## PXMP4 – Peroxisomal membrane protein 4 in Gallus gallus

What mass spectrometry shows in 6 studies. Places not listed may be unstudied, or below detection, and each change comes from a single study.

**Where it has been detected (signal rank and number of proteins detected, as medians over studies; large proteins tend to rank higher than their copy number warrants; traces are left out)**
• liver: #3000 of 5300 (1 study)
• DT40 cells: #3000 of 5100 (2 studies, 2300 to 3700)
• chondrogenic micromass culture: #3600 of 5900 (1 study)
• brain: #4100 of 6300 (1 study)

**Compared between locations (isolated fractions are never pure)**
• migrasomes (collagen) vs cell body [Gallus gallus embryo cells]: 1.8-fold higher (n=3)